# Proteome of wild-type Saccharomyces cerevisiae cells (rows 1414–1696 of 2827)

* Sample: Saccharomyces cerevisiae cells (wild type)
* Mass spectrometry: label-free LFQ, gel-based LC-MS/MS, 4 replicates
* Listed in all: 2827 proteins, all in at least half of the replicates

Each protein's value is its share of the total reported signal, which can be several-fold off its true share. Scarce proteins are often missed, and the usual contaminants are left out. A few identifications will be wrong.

1414. UBP15 (Ubiquitin carboxyl-terminal hydrolase 15): 35 ppm
1415. TRZ1 (Ribonuclease Z): 35 ppm
1416. SIR4 (Regulatory protein SIR4): 35 ppm
1417. DRS1 (ATP-dependent RNA helicase DRS1): 35 ppm
1418. OSH6 (Oxysterol-binding protein homolog 6): 35 ppm
1419. DUS1 (tRNA-dihydrouridine(16/17) synthase [NAD(P)(+)]): 34 ppm
1420. NCR1 (NPC intracellular sterol transporter 1-related protein 1): 34 ppm
1421. SOP4 (Protein SOP4): 34 ppm
1422. SUA5 (Threonylcarbamoyl-AMP synthase): 34 ppm
1423. NFS1 (Cysteine desulfurase, mitochondrial): 34 ppm
1424. TRM10 (tRNA (guanine(9)-N1)-methyltransferase): 34 ppm
1425. YNL015W (PBI2 SGDID:S000004960, Chr XIV from 605384-605611, Genome Release 64-2-1, Verified ORF, Cytosolic inhibitor of vacuolar proteinase B (PRB1)): 34 ppm
1426. VPS27 (Vacuolar protein sorting-associated protein 27): 34 ppm
1427. END3 (Actin cytoskeleton-regulatory complex protein END3): 34 ppm
1428. HSP31 (Glutathione-independent glyoxalase HSP31): 34 ppm
1429. UTP11 (U3 small nucleolar RNA-associated protein 11): 34 ppm
1430. SNF1 (Carbon catabolite-derepressing protein kinase): 34 ppm
1431. RGD1 (RHO GTPase-activating protein RGD1): 34 ppm
1432. YOR131C (Uncharacterized hydrolase YOR131C): 34 ppm
1433. FAT1 (Very long-chain fatty acid transport protein): 34 ppm
1434. YPR127W (Putative pyridoxal reductase): 34 ppm
1435. TRM44 (tRNA (uracil-O(2)-)-methyltransferase): 34 ppm
1436. HCA4 (ATP-dependent RNA helicase HCA4): 34 ppm
1437. MIA40 (Mitochondrial intermembrane space import and assembly protein 40): 34 ppm
1438. HSM3 (DNA mismatch repair protein HSM3): 34 ppm
1439. MRN1 (RNA-binding protein MRN1): 34 ppm
1440. DLD1 (D-lactate dehydrogenase [cytochrome] 1, mitochondrial): 34 ppm
1441. ENT5 (Epsin-5): 34 ppm
1442. CTF4 (DNA polymerase alpha-binding protein): 34 ppm
1443. UTP6 (U3 small nucleolar RNA-associated protein 6): 34 ppm
1444. DTD1 (D-aminoacyl-tRNA deacylase): 34 ppm
1445. YOR283W (Broad-specificity phosphatase YOR283W): 34 ppm
1446. VMA7 (V-type proton ATPase subunit F): 33 ppm
1447. EMC4 (ER membrane protein complex subunit 4): 33 ppm
1448. CMK2 (Calcium/calmodulin-dependent protein kinase II): 33 ppm
1449. CKI1 (Choline kinase): 33 ppm
1450. ANP1 (Mannan polymerase II complex ANP1 subunit): 33 ppm
1451. CTR1 (Copper transport protein CTR1): 33 ppm
1452. RPA14 (DNA-directed RNA polymerase I subunit RPA14): 33 ppm
1453. RRP42 (Exosome complex component RRP42): 33 ppm
1454. VPS24 (Vacuolar protein-sorting-associated protein 24): 33 ppm
1455. HPR1 (THO complex subunit HPR1): 33 ppm
1456. TAF6 (SAGA complex/transcription factor TFIID complex subunit TAF6): 33 ppm
1457. UTP7 (U3 small nucleolar RNA-associated protein 7): 33 ppm
1458. RBL2 (Tubulin-specific chaperone A): 33 ppm
1459. RCF2 (Respiratory supercomplex factor 2, mitochondrial): 33 ppm
1460. RFC5 (Replication factor C subunit 5): 33 ppm
1461. GIM4 (Prefoldin subunit 2): 33 ppm
1462. GCN3 (Translation initiation factor eIF2B subunit alpha): 33 ppm
1463. FOL1 (Folic acid synthesis protein FOL1): 33 ppm
1464. FTR1 (Plasma membrane iron permease): 33 ppm
1465. UBP12 (Ubiquitin carboxyl-terminal hydrolase 12): 33 ppm
1466. RSC30 (Chromatin structure-remodeling complex protein RSC30): 33 ppm
1467. AMS1 (Alpha-mannosidase): 33 ppm
1468. PDR17 (Phosphatidylinositol transfer protein PDR17): 33 ppm
1469. UTP15 (U3 small nucleolar RNA-associated protein 15): 33 ppm
1470. LOS1 (Exportin-T): 33 ppm
1471. ADH2 (Alcohol dehydrogenase 2): 33 ppm
1472. ARP7 (Actin-related protein 7): 33 ppm
1473. CAB3 (Coenzyme A biosynthesis protein 3): 32 ppm
1474. VPS16 (Vacuolar protein sorting-associated protein 16): 32 ppm
1475. GIN4 (Serine/threonine-protein kinase GIN4): 32 ppm
1476. NOP15 (Ribosome biogenesis protein 15): 32 ppm
1477. VPS29 (Vacuolar protein sorting-associated protein 29): 32 ppm
1478. YGR017W (Uncharacterized protein YGR017W): 32 ppm
1479. RRP45 (Exosome complex component RRP45): 32 ppm
1480. AVT7 (Vacuolar amino acid transporter 7): 32 ppm
1481. PAP1 (Poly(A) polymerase): 32 ppm
1482. HOC1 (Putative glycosyltransferase HOC1): 32 ppm
1483. DCR2 (Phosphatase DCR2): 32 ppm
1484. AKR1 (Palmitoyltransferase AKR1): 32 ppm
1485. MPM1 (Mitochondrial peculiar membrane protein 1): 32 ppm
1486. BSP1 (F-actin capping regulator BSP1): 32 ppm
1487. SIS2 (Phosphopantothenoylcysteine decarboxylase subunit SIS2): 32 ppm
1488. YET3 (Endoplasmic reticulum transmembrane protein 3): 32 ppm
1489. NSG1 (Protein NSG1): 32 ppm
1490. RFC2 (Replication factor C subunit 2): 32 ppm
1491. SDH1 (Succinate dehydrogenase [ubiquinone] flavoprotein subunit, mitochondrial): 32 ppm
1492. MNN10 (Probable alpha-1,6-mannosyltransferase MNN10): 32 ppm
1493. YDL144C (Uncharacterized protein YDL144C): 32 ppm
1494. DYN2 (Dynein light chain 1, cytoplasmic): 31 ppm
1495. RTT10 (tRNA (34-2'-O)-methyltransferase regulator RTT10): 31 ppm
1496. VPS45 (Vacuolar protein sorting-associated protein 45): 31 ppm
1497. HTZ1 (Histone H2A.Z): 31 ppm, found in 3 of 4
1498. APL4 (AP-1 complex subunit gamma-1): 31 ppm
1499. DIG1 (Down-regulator of invasive growth 1): 31 ppm
1500. PFD1 (Prefoldin subunit 1): 31 ppm
1501. NUP157 (Nucleoporin NUP157): 31 ppm
1502. SHE3 (SWI5-dependent HO expression protein 3): 31 ppm
1503. YIR035C (Uncharacterized oxidoreductase YIR035C): 31 ppm
1504. INM1 (Inositol monophosphatase 1): 31 ppm
1505. SYH1 (SMY2 homolog 2): 31 ppm
1506. PYK2 (Pyruvate kinase 2): 31 ppm
1507. PWP2 (Periodic tryptophan protein 2): 31 ppm
1508. SCS7 (Ceramide very long chain fatty acid hydroxylase SCS7): 31 ppm
1509. CMS1 (Protein CMS1): 31 ppm
1510. SRY1 (L-threo-3-hydroxyaspartate ammonia-lyase): 31 ppm
1511. CAF16 (CCR4-associated factor 16): 31 ppm
1512. ALG9 (Alpha-1,2-mannosyltransferase ALG9): 31 ppm
1513. SSF1 (Ribosome biogenesis protein SSF1): 31 ppm
1514. ARO10 (Transaminated amino acid decarboxylase): 31 ppm
1515. YME2 (Mitochondrial escape protein 2): 30 ppm
1516. SPT15 (TATA-box-binding protein): 30 ppm
1517. RSC2 (Chromatin structure-remodeling complex subunit RSC2): 30 ppm
1518. CKB2 (Casein kinase II subunit beta'): 30 ppm
1519. SAP190 (SIT4-associating protein SAP190): 30 ppm
1520. ACL4 (Assembly chaperone of RPL4): 30 ppm
1521. MIC60 (MICOS complex subunit MIC60): 30 ppm
1522. YME1 (Mitochondrial inner membrane i-AAA protease supercomplex subunit YME1): 30 ppm
1523. HRB1 (Serine/arginine (SR)-type shuttling mRNA binding protein HRB1): 30 ppm
1524. HIS2 (Histidinol-phosphatase): 30 ppm
1525. HRK1 (Serine/threonine-protein kinase HRK1): 30 ppm
1526. MSS51 (Protein MSS51, mitochondrial): 30 ppm
1527. ATG42 (Vacuolar serine-type carboxypeptidase ATG42): 30 ppm
1528. ARP8 (Actin-like protein ARP8): 30 ppm
1529. SIN4 (Mediator of RNA polymerase II transcription subunit 16): 30 ppm
1530. YLR413W (Cell membrane protein YLR413W): 30 ppm
1531. SNU114 (Pre-mRNA-splicing factor SNU114): 30 ppm
1532. KAP122 (Importin beta-like protein KAP122): 30 ppm
1533. WHI3 (Protein WHI3): 30 ppm
1534. SAS10 (Something about silencing protein 10): 30 ppm
1535. IMP4 (U3 small nucleolar ribonucleoprotein protein IMP4): 30 ppm
1536. RSM26 (Small ribosomal subunit protein mS42): 30 ppm
1537. RQC1 (Ribosome quality control complex subunit 1): 30 ppm
1538. TRX3 (Thioredoxin-3, mitochondrial): 30 ppm
1539. COQ5 (2-methoxy-6-polyprenyl-1,4-benzoquinol methylase, mitochondrial): 29 ppm
1540. RSN1 (Uncharacterized protein RSN1): 29 ppm
1541. PDC6 (Pyruvate decarboxylase isozyme 3): 29 ppm, found in 3 of 4
1542. GAD1 (Glutamate decarboxylase): 29 ppm
1543. RCL1 (rRNA processing protein RCL1): 29 ppm
1544. HEH2 (Inner nuclear membrane protein HEH2): 29 ppm
1545. FPR3 (Peptidyl-prolyl cis-trans isomerase): 29 ppm
1546. MGM1 (Dynamin-like GTPase MGM1, mitochondrial): 29 ppm
1547. RKR1 (E3 ubiquitin-protein ligase listerin): 29 ppm
1548. YTA12 (Mitochondrial inner membrane m-AAA protease component YTA12): 29 ppm
1549. RPC34 (DNA-directed RNA polymerase III subunit RPC6): 29 ppm
1550. PRS2 (Ribose-phosphate pyrophosphokinase 2): 29 ppm
1551. RFC3 (Replication factor C subunit 3): 29 ppm
1552. YKE2 (Prefoldin subunit 6): 29 ppm
1553. TAF5 (SAGA complex/transcription factor TFIID complex subunit TAF5): 29 ppm
1554. DBP6 (ATP-dependent RNA helicase DBP6): 29 ppm
1555. CNA1 (Serine/threonine-protein phosphatase 2B catalytic subunit A1): 29 ppm
1556. SOF1 (Protein SOF1): 29 ppm
1557. EMP24 (Endosomal protein P24B): 29 ppm
1558. VPS21 (Vacuolar protein sorting-associated protein 21): 29 ppm
1559. NOC4 (Nucleolar complex protein 4): 29 ppm
1560. TOS1 (Probable circularly permuted 1,3-beta-glucanase TOS1): 28 ppm
1561. CHD1 (Chromo domain-containing protein 1): 28 ppm
1562. URB1 (Nucleolar pre-ribosomal-associated protein 1): 28 ppm
1563. PAR32 (Protein PAR32): 28 ppm
1564. NHP6B (Non-histone chromosomal protein 6B): 28 ppm
1565. YHR127W (Uncharacterized protein YHR127W): 28 ppm
1566. NNR1 (NAD(P)H-hydrate epimerase): 28 ppm
1567. PFF1 (Vacuolar membrane protease): 28 ppm
1568. TSR4 (20S rRNA accumulation protein 4): 28 ppm
1569. LAM6 (Membrane-anchored lipid-binding protein LAM6): 28 ppm
1570. GOS1 (Golgi SNAP receptor complex member 1): 28 ppm
1571. LCB4 (Sphingoid long chain base kinase 4): 28 ppm
1572. INO80 (Chromatin-remodeling ATPase INO80): 28 ppm
1573. MSC6 (Meiotic sister-chromatid recombination protein 6, mitochondrial): 28 ppm
1574. NUP84 (Nucleoporin NUP84): 28 ppm
1575. LTV1 (Protein LTV1): 28 ppm
1576. PDS5 (Sister chromatid cohesion protein PDS5): 28 ppm
1577. GRX7 (Monothiol glutaredoxin-7): 28 ppm
1578. LIP1 (Ceramide synthase subunit LIP1): 28 ppm
1579. ABD1 (mRNA cap guanine-N(7) methyltransferase): 28 ppm
1580. NAM2 (Leucine--tRNA ligase, mitochondrial): 28 ppm, found in 3 of 4
1581. RPC53 (DNA-directed RNA polymerase III subunit RPC4): 28 ppm
1582. YJU3 (Monoglyceride lipase): 28 ppm
1583. UTR2 (Congo red hypersensitive protein 2): 28 ppm
1584. DPH6 (Diphthine--ammonia ligase): 28 ppm
1585. RTS1 (Serine/threonine-protein phosphatase 2A 56 kDa regulatory subunit delta isoform): 28 ppm
1586. RRP17 (Ribosomal RNA-processing protein 17): 28 ppm
1587. SCD6 (Protein SCD6): 27 ppm
1588. YPT32 (GTP-binding protein YPT32/YPT11): 27 ppm
1589. MAD1 (Spindle assembly checkpoint component MAD1): 27 ppm
1590. NRK1 (Nicotinamide riboside kinase): 27 ppm
1591. APL2 (AP-1 complex subunit beta-1): 27 ppm
1592. LRO1 (Phospholipid:diacylglycerol acyltransferase): 27 ppm
1593. SED5 (Integral membrane protein SED5): 27 ppm
1594. ADH5 (Alcohol dehydrogenase 5): 27 ppm
1595. ARG5,6 (Protein ARG5,6, mitochondrial): 27 ppm
1596. YIL108W (Putative zinc metalloproteinase YIL108W): 27 ppm
1597. RKM4 (Ribosomal lysine N-methyltransferase 4): 27 ppm
1598. RPD3 (Histone deacetylase RPD3): 27 ppm
1599. SRB4 (Mediator of RNA polymerase II transcription subunit 17): 27 ppm
1600. PCC1 (EKC/KEOPS complex subunit PCC1): 27 ppm
1601. YPR114W (Uncharacterized TLC domain-containing protein YPR114W): 27 ppm
1602. ECT1 (Ethanolamine-phosphate cytidylyltransferase): 27 ppm
1603. CWH43 (Protein CWH43): 27 ppm
1604. MDM20 (N-terminal acetyltransferase B complex subunit MDM20): 27 ppm
1605. ATF2 (Alcohol O-acetyltransferase 2): 27 ppm
1606. PHO8 (Repressible alkaline phosphatase): 27 ppm
1607. UFD1 (Ubiquitin fusion degradation protein 1): 27 ppm
1608. LEC1 (PX domain-containing protein LEC1): 27 ppm
1609. ADI1 (Acireductone dioxygenase): 27 ppm
1610. PIK1 (Phosphatidylinositol 4-kinase PIK1): 27 ppm
1611. RPC19 (DNA-directed RNA polymerases I and III subunit RPAC2): 27 ppm
1612. SYO1 (Synchronized import protein 1): 27 ppm
1613. ATP7 (ATP synthase subunit d, mitochondrial): 27 ppm
1614. PTM1 (Membrane protein PTM1): 27 ppm
1615. OST3 (Dolichyl-diphosphooligosaccharide--protein glycosyltransferase subunit 3): 27 ppm
1616. CYC8 (General transcriptional corepressor CYC8): 27 ppm
1617. ERP2 (Protein ERP2): 26 ppm
1618. THI20/THI21 (Hydroxymethylpyrimidine/phosphomethylpyrimidine kinase THI20): 26 ppm
1619. SIT4 (Serine/threonine-protein phosphatase PP1-1): 26 ppm
1620. YMR090W (UPF0659 protein YMR090W): 26 ppm
1621. YGR111W (Uncharacterized protein YGR111W): 26 ppm
1622. PMT4 (Dolichyl-phosphate-mannose--protein mannosyltransferase 4): 26 ppm
1623. IRR1 (Cohesin subunit SCC3): 26 ppm
1624. TRA1 (SAGA complex/NuA4 acetyltransferase complex subunit TRA1): 26 ppm
1625. SFB2 (SED5-binding protein 2): 26 ppm
1626. NSA1 (Ribosome biogenesis protein NSA1): 26 ppm
1627. VBA4 (Vacuolar basic amino acid transporter 4): 26 ppm
1628. SUB1 (RNA polymerase II transcriptional coactivator SUB1): 26 ppm
1629. ATP14 (ATP synthase subunit H, mitochondrial): 26 ppm
1630. TCD2 (tRNA threonylcarbamoyladenosine dehydratase 2): 26 ppm
1631. NAM9 (Small ribosomal subunit protein uS4m): 26 ppm
1632. VPS17 (Vacuolar protein sorting-associated protein 17): 26 ppm
1633. EXP1 (ER export of PMA1 protein 1): 26 ppm
1634. CMP2 (Serine/threonine-protein phosphatase 2B catalytic subunit A2): 26 ppm
1635. PPH21 (Serine/threonine-protein phosphatase PP2A-1 catalytic subunit): 26 ppm
1636. ROK1 (ATP-dependent RNA helicase ROK1): 26 ppm
1637. PUF4 (Pumilio homology domain family member 4): 26 ppm
1638. GPM3 (Phosphoglycerate mutase 3): 26 ppm
1639. ARP9 (Actin-like protein ARP9): 26 ppm
1640. YPL245W (Uncharacterized protein YPL245W): 25 ppm
1641. UBP14 (Ubiquitin carboxyl-terminal hydrolase 14): 25 ppm
1642. SAP155 (SIT4-associating protein SAP155): 25 ppm
1643. UTP14 (U3 small nucleolar RNA-associated protein 14): 25 ppm
1644. PRP19 (Pre-mRNA-processing factor 19): 25 ppm
1645. AYR1 (NADPH-dependent 1-acyldihydroxyacetone phosphate reductase): 25 ppm
1646. MTR10 (mRNA transport regulator MTR10): 25 ppm
1647. GNT1 (Glucose N-acetyltransferase 1): 25 ppm
1648. MCY1 (Putative mitochondrial cysteine synthase): 25 ppm
1649. SGN1 (RNA-binding protein SGN1): 25 ppm
1650. YCK1 (Casein kinase I homolog 1): 25 ppm
1651. GLC3 (1,4-alpha-glucan-branching enzyme): 25 ppm
1652. BOS1 (Protein transport protein BOS1): 25 ppm, found in 3 of 4
1653. PTC5 ([Pyruvate dehydrogenase [acetyl-transferring]]-phosphatase 1, mitochondrial): 25 ppm
1654. MRPS35 (Small ribosomal subunit protein mS45): 25 ppm
1655. YKL069W (Free methionine-R-sulfoxide reductase): 25 ppm
1656. PAM17 (Presequence translocated-associated motor subunit PAM17, mitochondrial): 25 ppm
1657. SMY2 (Protein SMY2): 25 ppm
1658. SEC65 (Signal recognition particle subunit SEC65): 25 ppm
1659. VMS1 (tRNA endonuclease VMS1): 25 ppm
1660. TPM2 (Tropomyosin-2): 25 ppm
1661. VPS5 (Vacuolar protein sorting-associated protein 5): 25 ppm
1662. RSC6 (Chromatin structure-remodeling complex protein RSC6): 25 ppm
1663. PEX11 (Peroxisomal membrane protein PMP27): 25 ppm
1664. STT3 (Dolichyl-diphosphooligosaccharide--protein glycosyltransferase subunit STT3): 25 ppm
1665. PAM18 (Mitochondrial import inner membrane translocase subunit TIM14): 25 ppm
1666. TIM13 (Mitochondrial import inner membrane translocase subunit TIM13): 25 ppm
1667. SSP120 (Protein SSP120): 24 ppm
1668. TRP1 (N-(5'-phosphoribosyl)anthranilate isomerase): 24 ppm
1669. ECM15 (UPF0045 protein ECM15): 24 ppm, found in 3 of 4
1670. APD1 (Actin patches distal protein 1): 24 ppm
1671. PAN3 (PAN2-PAN3 deadenylation complex subunit PAN3): 24 ppm
1672. PPN2 (Zinc-dependent endopolyphosphatase): 24 ppm
1673. TGL1 (Sterol esterase TGL1): 24 ppm
1674. TOR1 (Serine/threonine-protein kinase TOR1): 24 ppm, found in 3 of 4
1675. GPT2 (Glycerol-3-phosphate O-acyltransferase 2): 24 ppm
1676. MDH2 (Malate dehydrogenase, cytoplasmic): 24 ppm
1677. STE2 (Pheromone alpha factor receptor): 24 ppm
1678. VTC5 (Vacuole transporter chaperone complex subunit 5): 24 ppm
1679. HPA3 (D-amino-acid N-acetyltransferase HPA3): 24 ppm
1680. ADD66 (Proteasome assembly chaperone 2): 24 ppm
1681. PUF3 (mRNA-binding protein PUF3): 24 ppm
1682. YNL040W (Putative alanyl-tRNA editing protein alaX): 24 ppm
1683. VAN1 (Mannan polymerase I complex VAN1 subunit): 24 ppm
1684. PLP2 (Phosducin-like protein 2): 24 ppm
1685. COX6 (Cytochrome c oxidase subunit 6, mitochondrial): 24 ppm
1686. UGA2 (Succinate-semialdehyde dehydrogenase [NADP(+)]): 24 ppm
1687. SSM4 (ERAD-associated E3 ubiquitin-protein ligase DOA10): 24 ppm
1688. NUP82 (Nucleoporin NUP82): 24 ppm
1689. RAM2 (Protein farnesyltransferase/geranylgeranyltransferase type-1 subunit alpha): 24 ppm
1690. KCS1 (Inositol hexakisphosphate kinase 1): 24 ppm
1691. MAM33 (Mitochondrial acidic protein MAM33): 24 ppm, found in 3 of 4
1692. ARL1 (ADP-ribosylation factor-like protein 1): 24 ppm
1693. PIN4 (RNA-binding protein PIN4): 24 ppm
1694. CAB2 (Phosphopantothenate--cysteine ligase CAB2): 24 ppm
1695. YRB2 (Ran-specific GTPase-activating protein 2): 24 ppm
1696. GAL11 (Mediator of RNA polymerase II transcription subunit 15): 23 ppm